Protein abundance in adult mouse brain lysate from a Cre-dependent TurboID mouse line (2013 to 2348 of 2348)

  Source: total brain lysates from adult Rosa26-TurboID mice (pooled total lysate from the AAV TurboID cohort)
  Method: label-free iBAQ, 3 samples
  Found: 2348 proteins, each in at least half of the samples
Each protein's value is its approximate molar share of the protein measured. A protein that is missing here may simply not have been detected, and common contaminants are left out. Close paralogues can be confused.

Rank	Symbol	Accession	Share (ppm)	Detected in
2013	Uba6	Q8C7R4	7.1	3/3
2014	Plxnb1	Q8CJH3	7.1	3/3
2015	Camk4	P08414	7.1	2/3
2016	Tbc1d10b	Q8BHL3	7.1	3/3
2017	Tln1	P26039	7	3/3
2018	Raph1	F2Z4B7	7	3/3
2019	Abl2	Q4JIM5	7	3/3
2020	Clptm1	Q8VBZ3	7	3/3
2021	Wdr41	Q3UDP0	7	3/3
2022	Camsap3	Q80VC9	6.9	3/3
2023	Arhgap5	P97393	6.8	3/3
2024	Cacnb1	Q8R3Z5	6.8	3/3
2025	Stub1	Q9WUD1	6.8	2/3
2026	Thsd7a	Q69ZU6	6.8	3/3
2027	Dlgap1	Q9D415	6.8	3/3
2028	Gss	P51855	6.8	3/3
2029	Nmt2	O70311	6.7	3/3
2030	Copb1	Q9JIF7	6.7	3/3
2031	Exoc7	O35250	6.7	3/3
2032	Kiaa1549	Q68FD9	6.7	3/3
2033	Scfd1	Q8BRF7	6.7	3/3
2034	Tbl1xr1/Tbl1x	Q8BHJ5	6.6	3/3
2035	Rrbp1	Q99PL5	6.6	3/3
2036	Rcc2	Q8BK67	6.6	3/3
2037	Ryr2	E9Q401	6.6	3/3
2038	Magi2	Q9WVQ1	6.6	3/3
2039	Rbm39	Q8VH51	6.6	2/3
2040	Efl1	Q8C0D5	6.6	3/3
2041	Aplp2	Q06335	6.6	2/3
2042	Abcf1	Q6P542	6.6	3/3
2043	Fnta	Q61239	6.5	3/3
2044	Agfg2	Q80WC7	6.5	3/3
2045	Clcn4	Q61418	6.5	3/3
2046	FAM120A	Q6A0A9	6.5	3/3
2047	Bcs1l	Q9CZP5	6.5	3/3
2048	Frrs1l	B1AXV0	6.4	3/3
2049	Apmap	Q9D7N9	6.4	2/3
2050	Pnn	O35691	6.4	3/3
2051	Klhl22	Q99JN2	6.3	3/3
2052	Itgb1	P09055	6.3	3/3
2053	Cdc42bpb	Q7TT50	6.3	3/3
2054	Elp2	Q91WG4	6.2	3/3
2055	Lrrc47	Q505F5	6.2	3/3
2056	Aacs	Q9D2R0	6.2	3/3
2057	Epn2	Q8CHU3	6.2	3/3
2058	Mtss2	Q6P9S0	6.2	3/3
2059	Macf1	Q9QXZ0	6.1	3/3
2060	Arhgap26	Q6ZQ82	6.1	3/3
2061	Usp46/Usp12	P62069	6.1	2/3
2062	Plch2	A2AP18	6.1	2/3
2063	Kazn	Q69ZS8	6.1	3/3
2064	Adck1	Q9D0L4	6.1	3/3
2065	Osbpl8	B9EJ86	6	3/3
2066	Katnb1	Q8BG40	6	3/3
2067	Plbd2	Q3TCN2	6	3/3
2068	Dgkz	Q80UP3	6	3/3
2069	Oplah	Q8K010	5.9	3/3
2070	Srgap2	Q91Z67	5.9	3/3
2071	Clmn	Q8C5W0	5.8	3/3
2072	Afdn	Q9QZQ1	5.8	3/3
2073	Cacna2d2	Q6PHS9	5.8	3/3
2074	Sik3	Q6P4S6	5.8	2/3
2075	Itpr3	P70227	5.8	3/3
2076	Ppp2r5a	Q6PD03	5.8	3/3
2077	Ktn1	F8VQC7	5.8	3/3
2078	Pgm2	Q7TSV4	5.8	3/3
2079	Yif1b	Q9CX30	5.7	2/3
2080	Cpne7	Q0VE82	5.7	2/3
2081	Cdkl5	Q3UTQ8	5.7	3/3
2082	Grin2a	P35436	5.7	3/3
2083	Pdia4	P08003	5.7	3/3
2084	Htt	P42859	5.7	3/3
2085	Plcd1	Q8R3B1	5.6	3/3
2086	Kcnd2	Q9Z0V2	5.6	3/3
2087	Tagln2	Q9WVA4	5.6	3/3
2088	Ppp6r3	Q922D4	5.6	3/3
2089	Usp4	P35123	5.6	3/3
2090	Mvb12b	Q6KAU4	5.6	2/3
2091	Stt3b	Q3TDQ1	5.6	3/3
2092	Katnal1	Q8K0T4	5.5	3/3
2093	Vcpip1	Q8CDG3	5.5	3/3
2094	Exoc4	O35382	5.5	3/3
2095	Plcl2	Q8K394	5.5	3/3
2096	Tbc1d5	Q80XQ2	5.5	3/3
2097	Nrp1	P97333	5.4	3/3
2098	Miga1	Q4QQM5	5.4	3/3
2099	Gmppa	Q922H4	5.4	2/3
2100	Eea1	Q8BL66	5.3	3/3
2101	Rasgrf1	P27671	5.3	3/3
2102	Thnsl1	Q8BH55	5.3	3/3
2103	Apeh	Q8R146	5.3	2/3
2104	Gldc	Q91W43	5.3	3/3
2105	Tars1	Q9D0R2	5.2	3/3
2106	Ndel1	Q9ERR1	5.2	3/3
2107	Dip2b	Q3UH60	5.2	3/3
2108	Exoc5	Q3TPX4	5.2	3/3
2109	Cacna2d3	Q9Z1L5	5.1	3/3
2110	Cit	P49025	5.1	3/3
2111	Sgsm1	Q8BPQ7	5.1	3/3
2112	Slmap	Q3URD3	5.1	2/3
2113	Nolc1	E9Q5C9	5.1	3/3
2114	Bckdha	P50136	5.1	2/3
2115	Ipcef1	Q5DU31	5.1	2/3
2116	Ahnak	E9Q616	5.1	3/3
2117	Epb41	P48193	5	3/3
2118	Ccny	Q8BGU5	5	3/3
2119	Arhgef12	Q8R4H2	5	3/3
2120	Myo1b	P46735	4.9	3/3
2121	Vps53	Q8CCB4	4.9	3/3
2122	Skt	A2AQ25	4.9	3/3
2123	Plxna1	P70206	4.9	3/3
2124	Mmut	P16332	4.9	3/3
2125	Myh14	Q6URW6	4.9	3/3
2126	Atad2	Q8CDM1	4.9	3/3
2127	Slc39a12	Q5FWH7	4.9	3/3
2128	Tacc1/Tacc2	Q6Y685	4.8	3/3
2129	Ank1	Q02357	4.8	3/3
2130	Pik3c3	Q6PF93	4.8	3/3
2131	Dgkg	Q91WG7	4.8	3/3
2132	Tnks1bp1	P58871	4.8	3/3
2133	Vps4b	P46467	4.7	3/3
2134	Flna	Q8BTM8	4.7	3/3
2135	Nf1	Q04690	4.7	3/3
2136	Ppp1r21	Q3TDD9	4.7	3/3
2137	Eif4g3	Q80XI3	4.6	3/3
2138	Tsc2	Q61037	4.6	3/3
2139	Smyd5	Q3TYX3	4.6	2/3
2140	Elfn2	Q68FM6	4.6	3/3
2141	Pcdh7	Q3USI1	4.5	2/3
2142	Wnk1	P83741	4.5	3/3
2143	Spire1	Q52KF3	4.5	3/3
2144	Inf2	Q0GNC1	4.5	3/3
2145	Ankfy1	Q810B6	4.5	3/3
2146	Clcn6	O35454	4.5	3/3
2147	Osbpl10	S4R1M9	4.5	3/3
2148	Pkp4	Q68FH0	4.4	3/3
2149	Kcnma1	Q08460	4.4	2/3
2150	Micu1	Q8VCX5	4.4	2/3
2151	Agap1	Q8BXK8	4.4	3/3
2152	Zyx	Q62523	4.4	2/3
2153	Mybbp1a	Q7TPV4	4.4	3/3
2154	Pitpnb	P53811	4.3	3/3
2155	Vps11	Q91W86	4.3	3/3
2156	Iars1	Q8BU30	4.3	3/3
2157	Coq3	Q8BMS4	4.3	2/3
2158	Arfgef2	A2A5R2	4.3	3/3
2159	Abcd3	P55096	4.2	3/3
2160	Traf3	Q60803	4.2	3/3
2161	Plcb4	V9GXQ9	4.2	3/3
2162	Bltp3b	A2RSJ4	4.2	3/3
2163	Ccdc90b	Q8C3X2	4.2	3/3
2164	Tgm2	P21981	4.2	3/3
2165	Srp72	E9Q740	4.2	3/3
2166	Cpt1c	Q8BGD5	4.2	3/3
2167	Huwe1	Q7TMY8	4.1	3/3
2168	Prex1	Q69ZK0	4.1	3/3
2169	Rasgrf2	P70392	4.1	3/3
2170	Prpf8	Q99PV0	4.1	3/3
2171	Svop	Q8BFT9	4.1	3/3
2172	Mtfr1l	Q9CWE0	4.1	2/3
2173	Pank4	Q80YV4	4	3/3
2174	Ubr4	A2AN08	4	3/3
2175	Rab3gap1	Q80UJ7	4	2/3
2176	Scyl2	Q8CFE4	4	3/3
2177	5031439G07Rik	Q3UE31	4	3/3
2178	Acsl3	Q9CZW4	4	3/3
2179	Washc2	Q6PGL7	3.9	3/3
2180	Gga1	Q8R0H9	3.9	3/3
2181	Tmem132b	F7BAB2	3.9	3/3
2182	Setd3	Q91WC0	3.9	3/3
2183	Rptor	Q8K4Q0	3.8	3/3
2184	Pmpca	Q9DC61	3.8	3/3
2185	Uap1l1	Q3TW96	3.8	3/3
2186	Spag9	Q58A65	3.8	3/3
2187	Acap2	Q6ZQK5	3.7	3/3
2188	Ralgapb	Q8BQZ4	3.7	3/3
2189	Brsk2	Q69Z98	3.7	3/3
2190	Crocc	Q8CJ40	3.7	3/3
2191	Eml4	Q3UMY5	3.6	3/3
2192	Camsap2	Q8C1B1	3.6	3/3
2193	Pde4d	Q01063	3.6	3/3
2194	Abcb8	Q9CXJ4	3.6	2/3
2195	Ipo9	Q91YE6	3.6	3/3
2196	Vps36	Q91XD6	3.6	2/3
2197	Vps33a	Q9D2N9	3.5	3/3
2198	Lars1	Q8BMJ2	3.5	3/3
2199	Arhgap32	Q811P8	3.5	3/3
2200	Gfm1	Q8K0D5	3.5	3/3
2201	Fmn2	Q9JL04	3.5	3/3
2202	Trappc10	Q3TLI0	3.5	3/3
2203	Lrrc7	Q80TE7	3.5	3/3
2204	Cep170b	Q80U49	3.4	3/3
2205	Scn2a	B1AWN6	3.4	3/3
2206	Dgkh	D3YXJ0	3.4	3/3
2207	Nedd4l	Q8CFI0	3.4	2/3
2208	Neo1	P97798	3.4	3/3
2209	Fxr2	Q6P5B5	3.3	3/3
2210	Copg1	Q9QZE5	3.3	2/3
2211	Eppk1	Q8R0W0	3.3	3/3
2212	Wdr44	Q6NVE8	3.3	3/3
2213	Lamc1	P02468	3.2	3/3
2214	Maged1	Q9QYH6	3.1	3/3
2215	Top1	Q04750	3.1	3/3
2216	Rmdn3	Q3UJU9	3.1	3/3
2217	Api5	O35841	3.1	2/3
2218	Nos1	Q9Z0J4	3	2/3
2219	Pabpc4	Q3UX16	3	2/3
2220	Stat3	P42227	3	2/3
2221	Adgrb3	Q80ZF8	2.9	2/3
2222	Acin1	Q9JIX8	2.9	3/3
2223	Cdc42bpa	Q3UU96	2.9	3/3
2224	Rabgap1	A2AWA9	2.9	3/3
2225	Diaph1	O08808	2.9	2/3
2226	Iqgap1	Q9JKF1	2.8	3/3
2227	Pdk3	Q922H2	2.8	3/3
2228	Trappc5	Q9CQA1	2.8	2/3
2229	Zer1	Q80ZJ6	2.8	3/3
2230	Pnkd	Q69ZP3	2.8	2/3
2231	Lemd3	Q9WU40	2.8	3/3
2232	Syt17	Q920M7	2.8	3/3
2233	Ppp1r12c	Q3UMT1	2.8	2/3
2234	Kalrn	A2CG49	2.7	3/3
2235	L2hgdh	Q91YP0	2.7	2/3
2236	Psmd12	Q9D8W5	2.7	3/3
2237	Ddx42	Q810A7	2.7	2/3
2238	Zyg11b	Q3UFS0	2.7	2/3
2239	Anpep	P97449	2.7	2/3
2240	Snrk	Q8VDU5	2.6	2/3
2241	Itgb8	Q0VBD0	2.6	3/3
2242	Lcp1	Q61233	2.6	2/3
2243	Cep170	Q6A065	2.6	3/3
2244	Als2	Q920R0	2.6	3/3
2245	Ifih1	Q8R5F7	2.5	2/3
2246	Ehbp1	Q69ZW3	2.5	3/3
2247	Sema7a	Q9QUR8	2.5	2/3
2248	Ahi1	Q8K3E5	2.4	3/3
2249	Dyrk1b/Dyrk1a	Q9Z188	2.4	2/3
2250	Nrxn2	E9Q7X7	2.4	3/3
2251	Lnpep	Q8C129	2.3	3/3
2252	Ddhd1	F8WHP5	2.3	3/3
2253	Rcc1	Q8VE37	2.3	2/3
2254	Akt2	Q60823	2.2	2/3
2255	Cbarp	Q66L44	2.2	2/3
2256	Inpp5f	Q8CDA1	2.1	3/3
2257	Cep290	Q6A078	2.1	2/3
2258	Plppr3	Q7TPB0	2.1	3/3
2259	Dip2c	B7ZMZ7	2.1	2/3
2260	Tnc	Q80YX1	2.1	3/3
2261	Prkaa2	Q8BRK8	2.1	2/3
2262	Cacna1b	O55017	2.1	3/3
2263	Acaca	Q5SWU9	2.1	3/3
2264	Vps13a	Q5H8C4	2.1	3/3
2265	Prr36	Q6NVE5	2.1	2/3
2266	Cacna1a	P97445	2	3/3
2267	Fam210a	Q8BGY7	2	2/3
2268	Dock3	Q8CIQ7	2	3/3
2269	Slc12a6	Q924N4	1.9	3/3
2270	Daam2/Daam1	Q80U19	1.9	3/3
2271	Hspg2	Q05793	1.9	3/3
2272	Pdpr	Q7TSQ8	1.9	2/3
2273	Ptpn23	Q6PB44	1.9	3/3
2274	Arhgap21	Q6DFV3	1.9	3/3
2275	Ptpn22	P29352	1.9	2/3
2276	Heatr5b	Q8C547	1.8	3/3
2277	Arfgef1	G3X9K3	1.8	3/3
2278	Flii	Q9JJ28	1.8	2/3
2279	Anln	Q8K298	1.8	3/3
2280	Ttc7b	E9Q6P5	1.8	2/3
2281	Tpr	F6ZDS4	1.7	3/3
2282	Ctif	Q6PEE2	1.7	3/3
2283	Kifap3	P70188	1.7	2/3
2284	Upf2	A2AT37	1.7	2/3
2285	Clasp1	Q80TV8	1.6	3/3
2286	Pitrm1	Q8K411	1.6	2/3
2287	Irgq	Q8VIM9	1.6	3/3
2288	Slc39a7	Q31125	1.6	3/3
2289	Agrn	A2ASQ1	1.6	2/3
2290	Ube3c	Q80U95	1.5	3/3
2291	Nell2	Q61220	1.5	2/3
2292	Map1s	Q8C052	1.5	3/3
2293	Sart3	Q9JLI8	1.5	2/3
2294	Trappc8	A0A286YCX6	1.5	2/3
2295	Pelp1	Q9DBD5	1.5	2/3
2296	Nlrx1	Q3TL44	1.5	3/3
2297	Top2b	Q64511	1.5	3/3
2298	Acan	Q61282	1.5	2/3
2299	Exoc1	Q8R3S6	1.5	2/3
2300	Ddx3y	Q62095	1.4	3/3
2301	Mprip	Q5SWZ5	1.4	2/3
2302	Golga2	Q921M4	1.4	3/3
2303	Gabra1	P62812	1.4	3/3
2304	Cacna1e	Q61290	1.4	2/3
2305	Washc5	Q8C2E7	1.4	3/3
2306	Tsc1	Q9EP53	1.4	2/3
2307	Tmem132a	Q922P8	1.3	2/3
2308	Hip1	Q8VD75	1.3	2/3
2309	Mical3	Q8CJ19	1.3	3/3
2310	Nup93	Q8BJ71	1.2	2/3
2311	Oscp1	Q8BHW2	1.2	2/3
2312	Plxnb2	B2RXS4	1.2	2/3
2313	Dnah3	Q8BW94	1.1	2/3
2314	Gcn1	E9PVA8	1.1	3/3
2315	Chd4/Chd5	Q6PDQ2	1.1	3/3
2316	Ccdc88a	Q5SNZ0	1.1	3/3
2317	Mrs2	Q5NCE8	1.1	3/3
2318	Mon2	Q80TL7	1.1	3/3
2319	Smarca2	Q6DIC0	1.1	3/3
2320	Ube4b	Q9ES00	1	2/3
2321	Togaram2	Q3TYG6	1	3/3
2322	Vwa8	Q8CC88	0.99	2/3
2323	Myh11	O08638	0.98	3/3
2324	Dock4	P59764	0.97	3/3
2325	Cstf3	Q99LI7	0.95	2/3
2326	Iqgap2	Q3UQ44	0.94	3/3
2327	Wdfy3	Q6VNB8	0.94	3/3
2328	Sorcs2	Q9EPR5	0.9	2/3
2329	Hectd4	E9Q2E4	0.86	3/3
2330	Mast3	Q3U214	0.81	2/3
2331	Dnajc13	G3X922	0.78	2/3
2332	Dock9	Q8BIK4	0.74	2/3
2333	Syne1	Q6ZWR6	0.72	3/3
2334	Vps13c	Q8BX70	0.71	2/3
2335	Syne2	Q6ZWQ0	0.69	2/3
2336	Gigyf2	Q6Y7W8	0.61	2/3
2337	Prrc2a	Q7TSC1	0.59	2/3
2338	Adar	Q99MU3	0.57	2/3
2339	Lrba	Q9ESE1	0.55	3/3
2340	Lrp1b	Q9JI18	0.53	2/3
2341	Srp68	Q8BMA6	0.52	2/3
2342	Dhx29	Q6PGC1	0.46	3/3
2343	Fry	E9Q8I9	0.4	2/3
2344	Garnl3	Q3V0G7	0.4	2/3
2345	Kmt2a	P55200	0.36	2/3
2346	Cad	B2RQC6	0.36	2/3
2347	Birc6	O88738	0.3	2/3
2348	Hectd1	Q69ZR2	0.2	2/3